# NUDT3, Nudix hydrolase domain-containing protein, Gallus gallus [E1C4K9]

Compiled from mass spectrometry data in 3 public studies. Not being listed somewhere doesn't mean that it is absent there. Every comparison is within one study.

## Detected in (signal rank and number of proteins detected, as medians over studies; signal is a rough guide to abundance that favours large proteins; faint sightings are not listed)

• brain [rank 1300 of 6300 (1 study)]
• midbrain [rank 2100 of 5800 (1 study)]
• chondrogenic micromass culture [rank 2500 of 5900 (1 study)]

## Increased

• day 6 vs day 1 of chondrogenic culture — chondrogenic micromass cultures from chicken embryonic limb bud chondroprogenitor cells — 1.5x (n=3)